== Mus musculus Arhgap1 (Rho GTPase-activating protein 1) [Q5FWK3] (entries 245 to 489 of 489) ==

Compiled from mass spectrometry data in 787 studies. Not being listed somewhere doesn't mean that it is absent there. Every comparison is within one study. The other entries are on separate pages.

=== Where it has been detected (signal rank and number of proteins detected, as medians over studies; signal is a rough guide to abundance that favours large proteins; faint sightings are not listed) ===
  ileum (Mus musculus with Schistosoma mansoni)	#630 of 1100 (1 study)
  saliva	#1000 of 2700 (1 study)
  oocytes and preimplantation embryos	#990 of 2600 (1 study)
  colonic mucus	#750 of 1500 (1 study)
  KPK cells	#1200 of 3700 (1 study)
  ventral tegmental area	#1100 of 3200 (1 study)
  cortical astrocytes	#1600 of 6500 (1 study)
  colon secretory progenitor cells	#660 of 1100 (1 study)
  hematopoietic progenitor cells	#1600 of 6600 (1 study)
  ventral mesencephalon	#760 of 1500 (1 study)
  mixed forebrain culture	#1100 of 3300 (1 study)
  activated T cells	#950 of 2300 (1 study)
  bone marrow-derived macrophages (Mus musculus with Mycobacterium avium)	#930 of 2100 (1 study)
  germinal vesicle oocytes	#1200 of 3800 (2 studies, 1100 to 1400)
  pluripotent stem cells	#1700 of 7000 (1 study)
  embryonic stem cells	#1400 of 5000 (25 studies, middle half 1200 to 1600)
  8-cell embryo	#890 of 1900 (4 studies, 770 to 1100)
  dorsal root ganglion	#1800 of 7900 (3 studies, 1800 to 1900)
  4-cell embryo	#930 of 2000 (3 studies, 930 to 1100)
  brown adipose tissue	#1400 of 4300 (11 studies, middle half 1000 to 1700)
  E0771 cells	#1600 of 6000 (1 study)
  primary myoblasts	#1500 of 5000 (2 studies, 980 to 2000)
  Hoxb8 progenitor cells	#1400 of 4800 (1 study)
  caudate putamen	#800 of 1500 (1 study)
  Pfa1 embryonic fibroblasts	#940 of 1900 (1 study)
  mammary tumor cells	#1100 of 2800 (2 studies)
  RIL-175 cells	#940 of 1900 (1 study)
  marginal zone B cells	#1500 of 4900 (1 study)
  splenic marginal zone B cells	#1500 of 4900 (1 study)
  suprachiasmatic nucleus	#840 of 1500 (1 study)
  cortical projection neurons	#820 of 1400 (1 study)
  colon absorptive progenitor cells	#880 of 1600 (1 study)
  diaphragm	#1700 of 6100 (1 study)
  liver-recruited macrophages	#1500 of 4600 (1 study)
  LM3 cells	#1700 of 5800 (1 study)
  tail tendon	#1100 of 2300 (1 study)
  brainstem	#1600 of 5000 (2 studies, 1400 to 1700)
  sperm	#1500 of 4200 (3 studies, 1000 to 1500)
  RAW264.7 cells (Mus musculus with Streptococcus suis)	#1200 of 2800 (1 study)
  pre-B cells	#1300 of 3000 (2 studies, 1200 to 1300)
  1-cell embryo	#1000 of 2000 (2 studies, 1000 to 1100)
  KP-1 cells	#1400 of 3600 (1 study)
  mini-oocytes	#1800 of 6000 (1 study)
  neural stem cells	#1500 of 4000 (3 studies, 1300 to 1700)
  2-cell embryo	#1000 of 1800 (2 studies, 950 to 1100)
  J774A.1 cells	#1800 of 5900 (1 study)
  lacrimal gland	#910 of 1500 (1 study)
  cerebellum	#1600 of 4500 (10 studies, middle half 1400 to 1700)
  neuroblastoma tumor	#2200 of 8200 (2 studies, 1500 to 2900)
  kidney medullary cells	#1600 of 4200 (1 study)
  right ventricle	#1700 of 4800 (4 studies, 1400 to 2200)
  GT1-7 cells	#1500 of 3700 (1 study)
  cardiomyocytes	#1900 of 5800 (2 studies, 1100 to 2700)
  hippocampal slice culture	#1100 of 1800 (1 study)
  spinal cord	#1500 of 3300 (5 studies, 1300 to 2100)
  metaphase II oocytes	#1000 of 1600 (1 study)
  reticulocytes	#1100 of 2000 (1 study)
  colon crypt stem cells	#1000 of 1600 (1 study)
  NCU10K cells	#1600 of 3600 (1 study)
  Neuro-2a cells	#2200 of 6900 (3 studies, 2000 to 2700)
  oocytes	#1600 of 3600 (5 studies, 700 to 1800)
  round spermatids	#2100 of 6100 (2 studies, 1500 to 2700)
  Y1 cells	#1600 of 3400 (1 study)
  heart	#1800 of 4200 (27 studies, middle half 1500 to 2200)
  muscle satellite cells	#1400 of 2700 (1 study)
  CGR8 cells	#2200 of 6000 (1 study)
  forebrain excitatory neurons	#1900 of 4700 (1 study)
  TtT/GF cells	#1300 of 2000 (1 study)
  induced regulatory T cells	#1800 of 3800 (1 study)
  ML-1 cells	#2400 of 7000 (1 study)
  Hoxb8-FL cells	#1500 of 2600 (1 study)
  muscle	#1700 of 3500 (2 studies, 1200 to 2300)
  cerebrospinal fluid	#1600 of 2800 (1 study)
  skeletal muscle	#2000 of 4600 (5 studies, 1600 to 2800)
  MH22a cells	#2400 of 6300 (1 study)
  left ventricle	#2100 of 4900 (4 studies, 1400 to 2800)
  cortical GFP-negative cells	#1900 of 3900 (2 studies, 1400 to 2500)
  liver	#2300 of 5300 (67 studies, middle half 1900 to 2600)
  soleus muscle	#2100 of 4500 (6 studies, 1600 to 2500)
  hepatocytes	#2800 of 7100 (2 studies, 2100 to 3400)
  retinal progenitor cells	#2300 of 4700 (1 study)
  N9 microglia	#2700 of 6300 (1 study)
  NSC-34 cells	#2800 of 6300 (1 study)
  rectus femoris muscle	#1900 of 2700 (1 study)
  quadriceps muscle	#2800 of 4700 (2 studies, 2500 to 3000)
  fetal liver HSPCs	#2600 of 3800 (1 study)
  hippocampal graft (Homo sapiens with Mus musculus)	#4200 of 7600 (1 study)
  mammary xenograft tumor (Homo sapiens with Mus musculus)	#5100 of 8100 (1 study)

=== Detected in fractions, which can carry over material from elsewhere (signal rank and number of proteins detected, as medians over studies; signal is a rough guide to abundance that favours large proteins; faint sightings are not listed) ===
  embryonic fibroblasts, cytoplasm	#150 of 2000 (1 study)
  bone marrow-derived dendritic cells, phagosomes	#170 of 2300 (1 study)
  brain microvessels, microvascular fragments	#420 of 9100 (1 study)
  cortical neuron neurites, neurites	#340 of 4500 (1 study)
  gonadal white adipocytes, culture medium	#430 of 6900 (1 study)
  cortical neurons, membranes	#240 of 2100 (1 study)
  lung, soluble fraction	#260 of 1900 (1 study)
  bone marrow neutrophils, neutrophil extracellular traps	#420 of 4600 (1 study)
  bone marrow, cytoplasm	#530 of 7300 (1 study)
  hippocampus, cytosol	#570 of 7800 (1 study)
  lung, extracellular vesicles	#330 of 2600 (1 study)
  embryonic fibroblasts, membranes	#400 of 3700 (1 study)
  C2C12 cells, cytoplasm	#610 of 6900 (1 study)
  cerebral cortex, synaptoneurosomes	#600 of 5500 (2 studies, 570 to 630)
  cerebral cortex, cytosol	#740 of 8200 (1 study)
  striatum synaptosomes, synaptosomes	#420 of 2500 (1 study)
  cerebral cortex, synaptosomes	#680 of 6400 (2 studies, 580 to 770)
  retina, membranes	#440 of 2600 (2 studies, 320 to 560)
  lung, insoluble fraction	#380 of 2000 (1 study)
  bone marrow neutrophils, neutrophil extracellular traps (Mus musculus with SFTS virus)	#580 of 4200 (1 study)
  cortical neuron soma, soma	#710 of 5800 (1 study)
  blood serum, depleted of abundant proteins	#390 of 1700 (2 studies, 220 to 550)
  astrocytes, culture medium	#550 of 3400 (1 study)
  intestinal organoids, mitochondria	#500 of 2700 (1 study)
  lung, nuclear extract	#830 of 7400 (1 study)
  brain, extracellular vesicles	#590 of 3700 (1 study)
  hippocampus, synaptosomes	#680 of 4900 (4 studies, 490 to 780)
  hippocampus, FACS-sorted mossy fiber synaptosomes	#500 of 2400 (1 study)
  T-cell blasts, T-cell immunological synaptosomes	#580 of 3300 (1 study)
  hippocampus, P2 membrane fraction	#600 of 2900 (1 study)
  T-cell blasts, exosomes	#630 of 3100 (1 study)
  spleen, integral membranes	#560 of 2200 (1 study)
  synaptosomes	#660 of 3000 (1 study)
  brain, mitochondria	#670 of 3100 (1 study)
  striatum, synaptosomes	#1100 of 7800 (1 study)
  brain, synaptic vesicles	#710 of 3100 (1 study)
  heart left ventricle, soluble fraction	#1000 of 5500 (1 study)
  primary myoblasts, cytoplasm	#840 of 3800 (1 study)
  E0771 LM2 cells, plasma membrane	#810 of 3300 (1 study)
  hepatic stellate cells, cytosol	#780 of 3100 (1 study)
  frontal cortex, synaptosomes	#750 of 2800 (1 study)
  mesothelial cells, cytosol	#950 of 4200 (1 study)
  brain endothelial cells, extracellular vesicles	#1000 of 4900 (1 study)
  brain, membranes	#980 of 4000 (2 studies, 720 to 1200)
  brain, synaptoneurosomes	#1000 of 4300 (1 study)
  iKras PDAC cells, OOPS organic phase	#820 of 2800 (1 study)
  embryonic stem cells, cytosol	#980 of 3300 (1 study)
  pancreas, soluble fraction	#1100 of 4000 (1 study)
  kidney, nuclear extract	#1600 of 7200 (1 study)
  stem cells, chromatin	#1200 of 4300 (1 study)
  small intestinal epithelial cells, cytosol	#1400 of 4900 (1 study)
  bone marrow, membranes	#2100 of 8500 (1 study)

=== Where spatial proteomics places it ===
  cytosol	E14TG2a cells

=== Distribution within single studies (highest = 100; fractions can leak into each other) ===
  blastocyst 100, 8-cell embryo 48, morula 45, 4-cell embryo 38, down to germinal vesicle oocytes 29
  right atrium 100, left atrium 88, left ventricle 43, right ventricle 38
  kidney 100, brain 99, liver 42
  intestinal smooth muscle 100, intestinal villus 45, intestinal crypt (Paneth cell-enriched) 31
  thymus 100, spleen 90, lung 49, kidney 29
  cultured microglia 100, BV-2 cells 76, microglia 23
  kidney 100, brain 91, liver 47
  lung 100, spleen 51, brain 50, large intestine 47, down to skeletal muscle 10
  paw skin 100, sciatic nerve 59, dorsal spinal cord 52, dorsal root ganglion 39
  fractions of neural stem cells: cytosol 100, whole 76, nucleus 16
  frontal cortex 100, striatum 97, olfactory bulb 96, hippocampus 95, down to cerebellum 35
  fractions of 4T1 cells: blebbisomes 100, 2800 g pellet 84, large extracellular vesicles 75, motile vesicles 40, down to small extracellular vesicles 34

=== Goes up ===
  aorta segments of adult male Ldlr-/- mice; angiotensin II infusion vs saline: 1.9-fold (n=48)
  aorta of Ldlr-deficient mice; high-fat diet vs regular chow diet, 3 months: 1.9-fold (n=4)
  primary B cells from mouse lymph nodes, activated in culture; rapamycin vs no rapamycin, both with anti-IgM + anti-CD40 + IL-4: 1.6-fold (n=3)
  blastocysts from C57BL/6J female x PWK/PhJ male mice, cultured in vitro from 8-cell embryos vs full-grown oocytes of C57BL/6J female mice; blastocyst vs full-grown oocyte: 2.5-fold (n=2)
  mouse EPP2 pancreatic cancer cells with doxycycline-induced Cas9; Elp3 knockout vs control, both DMSO: 1.5-fold (n=5)
  mouse EPP2 pancreatic cancer cells with doxycycline-induced Cas9; 50 nM rapamycin (40 h) vs DMSO in Ctu1 knockout cells: 1.6-fold (n=5)
  gastrocnemius muscle of adult male mice; COX10 knockout vs wild type: 1.7-fold (n=3)
  heart tissue of mice; heterozygous Chchd10 mutant knock-in vs wild type: 1.9-fold (n=4)
  heart of young mice; cardiac-specific Cox10 knockout vs wild type: 1.4-fold (n=5)
  hearts of mice; AAV wild-type Rbm20 vs PBS, in wild-type mice: 1.4-fold (n=4)
  neutrophils differentiated from mouse Hoxb8 cells for 4 days vs mouse Hoxb8 cell-derived progenitors, before differentiation; day 4 neutrophils vs day 0 progenitors, control cells: 3.6-fold (n=3)
  mouse kidney medullary (KM) cells; ethanol vs untreated, in Bbs4 knockout cells: 1.8-fold (n=3)
  liver of male C57BL/6 mice; CCl4 vs olive oil control: 1.3-fold (n=3)
  livers of adult female mice after 24 h fasting; hepatocyte Tsc1 knockout with RagA GTP vs wild type: 1.3-fold (n=4)
  cytoplasmic fraction of livers from 3-month-old C57BL/6 mice; hepatocyte-specific Atg7 knockout vs control: 3.4-fold
  cytoplasmic fraction of livers from 3-month-old C57BL/6 mice; hepatocyte Atg7 knockout with p62 S351A vs control: 3.5-fold
  cytoplasmic fraction of livers from 3-month-old C57BL/6 mice; hepatocyte Atg7 knockout with p62 T352A vs control: 1.9-fold
  purified monocytic myeloid-derived suppressor cells differentiated ex vivo from bone marrow of C57BL/6 mice vs ex vivo differentiated bone marrow-derived myeloid cells of C57BL/6 mice cultured in B16F0-MCSF conditioned medium; monocytic MDSC vs TAM: 2.5-fold (n=3)
  oocytes isolated from mouse ovaries; postnatal day 15 vs day 10: 1.8-fold (n=6)
  islets of Langerhans from young adult mice; beta-cell Atg7 knockout vs littermate control: 1.3-fold (n=3)
  phagosomes isolated from RAW264.7 mouse macrophages; IFN-γ activation vs resting: 6.7-fold (n=3)
  right ventricle of mice; Pkp2 conditional knockout vs control: 1.3-fold (n=5)
  sorted male germ cells from mouse testis; round spermatids vs late diplotene spermatocytes: 1.8-fold (n=3)
  testis of 11-month-old male mice; human aromatase overexpression (AROM+) vs wild type: 1.7-fold (n=3)
  testis of six-week-old male C57 mice; NHWD870 (4 mg/kg, 3 weeks) vs untreated: 1.6-fold (n=3)

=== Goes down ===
  secreted proteins in concentrated culture supernatant of mouse 9091 pancreatic cancer cells; trametinib plus nintedanib (3 days) vs untreated: 2.3-fold (n=3)
  secreted proteins in concentrated culture supernatant of mouse 9091 pancreatic cancer cells; trametinib plus nintedanib (7 days) vs untreated: 2-fold (n=3)
  splenic CD23+ B cells from mice, purified and stimulated in vitro; TLR9 ligand added vs none, in wild-type B cells stimulated with anti-IgM and anti-CD40: 1.5-fold (n=4)
  splenic CD23+ B cells from mice, purified and stimulated in vitro; TLR9 ligand added vs none, in Rock1 knockout B cells stimulated with anti-IgM and anti-CD40: 1.4-fold (n=4)
  B cells purified from lymph nodes of adult C57BL/6 mice; anti-IgM (40 h) vs naive: 1.5-fold (n=3)
  B cells purified from lymph nodes of adult C57BL/6 mice; anti-IgM + anti-CD40 (40 h) vs naive: 1.9-fold (n=3)
  B cells purified from lymph nodes of adult C57BL/6 mice; anti-IgM + anti-CD40 + IL-4 (40 h) vs naive: 1.6-fold (n=3)
  primary CD4+ T cells from mice transduced with an empty vector; CD3/CD28 activation for 48 h vs non-stimulated, empty vector: 1.9-fold (n=4)
  CD8+ T cells from wild-type mice; CD3/CD28 stimulation for 48 h vs not stimulated, Foxk1 knockout: 1.6-fold (n=4)
  cerebellar synaptosomes of postnatal day 14 mice; Cstb knockout vs wild type: 1.9-fold (n=5)
  EpCAM+ colonic epithelial cells sorted from distal colon of C57BL/6 mice; wild-type C. rodentium-attached cells (6 dpi) vs uninfected: 2.5-fold (n=3)
  EpCAM+ colonic epithelial cells sorted from distal colon of C57BL/6 mice; CRM12 C. rodentium-attached cells (6 dpi) vs uninfected: 2.6-fold (n=3)
  mouse embryonic fibroblasts and early iPSC colonies during reprogramming with Yamanaka factors; CYLD-deficient vs wild-type, day 4 of reprogramming: 1.6-fold (n=3)
  epiblast-like cells differentiated for 48 h from mouse J1 embryonic stem cells vs naive mouse J1 embryonic stem cells cultured in 2i/LIF; epiblast-like cells (48 h differentiation) vs naive embryonic stem cells, both wild type: 1.5-fold (n=3)
  liver of C57BL/6J mice; 4 weeks vs 1 week of age: 1.9-fold (n=10)
  cytoplasmic fraction of livers from 3-month-old C57BL/6 mice; p62 T352A knock-in vs p62 wild type, both with hepatocyte Atg7 knockout: 1.8-fold
  oocyte-like cells (mini-oocytes) induced in culture from mouse embryonic stem cells vs fully grown oocytes collected from ovaries of mice; 4F mini-oocytes (day 21) vs in vivo fully grown oocytes: 3.5-fold (n=3)
  oocyte-like cells (mini-oocytes) induced in culture from mouse embryonic stem cells vs fully grown oocytes collected from ovaries of mice; 8F mini-oocytes (day 21) vs in vivo fully grown oocytes: 1.6-fold (n=3)
  naive CD4+ T cells purified from spleens of mice; 24 h activation with anti-CD3/CD28 vs resting, young mice: 1.6-fold (n=3)
  mouse NIH-3T3 fibroblasts; valinomycin vs vehicle: 1.9-fold (n=3)
  oocytes isolated from mouse ovaries; postnatal day 5 vs day 2: 1.8-fold (n=6)
  sorted male germ cells from mouse testis; zygotene vs leptotene spermatocytes: 1.8-fold (n=3)
  flow-sorted splenic CD4+ T cells from Plasmodium chabaudi-infected mice at day 6 of infection; activated (CD11a-positive) vs control (CD11a-negative) CD4+ T cells, in P2rx7 knockout mice: 1.5-fold (n=3)
  synaptic membrane fraction from striatum of mice; glutamatergic neuron-specific Fbxo7 knockout vs wild type: 1.5-fold (n=3)

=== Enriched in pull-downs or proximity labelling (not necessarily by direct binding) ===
  biotin-labeled proteins enriched from mouse cerebellum after in vivo photo-proximity labeling with GRID2 nanobody Nb381-DBF and labeling reagent 2; light irradiation (100 mA) vs no light: 2.3-fold (n=2)
  anti-AP-2α pull-downs from embryonic mouse telencephalon (cortex) lysates vs anti-IgG pull-downs from embryonic mouse telencephalon (cortex) lysates; AP-2α pull-down vs control IgG: quantified only in AP-2α pull-down (n=5)
  anti-HA lysosome immunoprecipitates from mouse Neuro-2a neuroblastoma cells; TMEM192-3xHA anti-HA LysoIP vs untagged background, cells expressing human APOE4: 27-fold (n=3)
  streptavidin pull-downs from plantar paw skin of adult mice fed biotin water; Advillin-Cre TurboID vs Cre-negative control, both given biotin water: 2-fold (n=9)

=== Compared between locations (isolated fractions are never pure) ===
  extracellular vesicles from mouse 4T1 breast cancer cells; MoVes vs large EVs: 2.1-fold lower (n=3)
  Mus musculus; brain capillary fraction vs whole brain lysate: 3.1-fold lower (n=4)
  Mus musculus; cerebellum vs frontal cortex: 2.8-fold lower (n=8)
  Mus musculus; secretory progenitors and deep crypt secretory cells vs stem cells: 2.1-fold higher (n=3)
  Mus musculus; cTECs vs mTECs: 1.3-fold lower (n=3)
  fractions of E14 mouse embryonic stem cells; nuclear extract vs cytosolic fraction: 12-fold lower (n=2)
  FACS-sorted cells from mouse embryonic stem cell-derived gastruloids; RFP-positive vs reporter-negative cells: 1.6-fold higher (n=3)
  laser-capture microdissected regions of mouse small intestine; crypt region (Paneth cell-enriched) vs smooth muscle: 2.9-fold lower (n=3)
  Mus musculus nuclear extract; kidney vs liver, ZT4: 4.2-fold higher (n=3)
  Mus musculus nuclear extract; kidney vs liver, ZT7: 4.7-fold higher (n=3)
  Mus musculus nuclear extract; kidney vs liver, ZT10: 4.2-fold higher (n=3)
  heart tissue of mice; left atrium vs left ventricle: 2-fold higher (n=3)
  Mus musculus; liver vs brain: 2.4-fold lower (n=2)
  Mus musculus; liver vs brain: 2-fold lower (n=2)
  Mus musculus; lung vs kidney: 1.5-fold higher (n=3)
  Mus musculus membranes; lung vs liver: 11-fold higher (n=3)
  Mus musculus nuclear extract; lung vs liver, ZT7: 10-fold higher (n=3)
  Mus musculus nuclear extract; lung vs liver, ZT10: 8-fold higher (n=3)
  Mus musculus; mesangial cells vs endothelial cells: 1.6-fold higher (n=5)
  mouse neural stem cells; nucleus vs whole cell input: 4.7-fold lower (n=4)
  mouse neural stem cells; nucleus vs cytosol: 6.2-fold lower (n=4)
  heart tissue of mice; right atrium vs right ventricle: 2.6-fold higher (n=3)
  Mus musculus T-cell blasts; TIS vs parental cell lysate: 1.9-fold higher (n=3)
  Mus musculus T-cell blasts; exosomes vs parental cell lysate: 2.4-fold higher (n=3)
  Mus musculus T-cell blasts; TIS vs parental cell lysate: 2.6-fold higher (n=3)

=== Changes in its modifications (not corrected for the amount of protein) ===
  S223 phosphorylation (Q5FWK3): mouse Ba/F3 cells expressing FLT3-ITD with the insertion in the juxtamembrane domain; quizartinib (24 h) vs untreated: 1.7-fold higher (n=4)
  S223 phosphorylation (Q5FWK3): mouse NIH3T3 cell clones stably expressing human Erk1; day 3 vs day 1 after plating, Erk1 R84S: 3.3-fold lower (n=3)
  S27 phosphorylation (Q5FWK3): cortex of 4-6 week-old mice; TrkC D240A;D242A knock-in vs wild type: 1.3-fold higher (n=4)
  S27 phosphorylation (Q5FWK3): ULK1/ULK2 double knockout mouse embryonic fibroblasts; HBSS starvation (1 h) vs fed DMEM, in ULK1-re-expressing cells: 1.7-fold higher (n=5)
  S27 phosphorylation (Q5FWK3): ULK1/ULK2 double knockout mouse embryonic fibroblasts; human ULK1 re-expression vs vector control, both starved in HBSS: 3.3-fold higher (n=5)
  S27 phosphorylation (Q5FWK3): quiescent primary lung fibroblasts from mice, grown to confluence in culture; 32 °C vs 37 °C, both in 350 mOsm/l medium: 2.1-fold lower (n=2)
  S35 phosphorylation (Q5FWK3): ULK1/ULK2 double knockout mouse embryonic fibroblasts; HBSS starvation (1 h) vs fed DMEM, in ULK1-re-expressing cells: 1.9-fold higher (n=5)
  S35 phosphorylation (Q5FWK3): ULK1/ULK2 double knockout mouse embryonic fibroblasts; human ULK1 re-expression vs vector control, both starved in HBSS: 4.4-fold higher (n=5)
  S47 phosphorylation (Q5FWK3): striatum of mice; low dose SKF vs vehicle: 2.4-fold lower (n=4)
  S49 phosphorylation (Q5FWK3): mouse Ba/F3 pro-B cells expressing JAK2 V617F; Ybx1 shRNA knockdown vs non-targeting shRNA: 1.7-fold higher (n=4)
  S51 phosphorylation (Q5FWK3): 3T3-L1 adipocytes differentiated in culture from fibroblasts; BCNU and auranofin (2 h) vs untreated, both without insulin: 1.8-fold higher (n=4)
  S51 phosphorylation (Q5FWK3): mouse Ba/F3 pro-B cells expressing JAK2 V617F; MEK inhibitor vs DMSO: 1.9-fold lower (n=4)
  S51 phosphorylation (Q5FWK3): mouse mammary tumour cells with a conditional p38a (Mapk14) allele, SILAC-labelled cultures, phosphopeptide-enriched; p38a deletion (4-hydroxytamoxifen) vs ethanol vehicle: 1.7-fold higher (n=7)
  Y64 phosphotyrosine (Q5FWK3): mouse NMuMG mammary epithelial cells stably expressing the indicated construct; Fgfr2 lacking exon 18 vs full-length Fgfr2: 1.9-fold higher (n=3)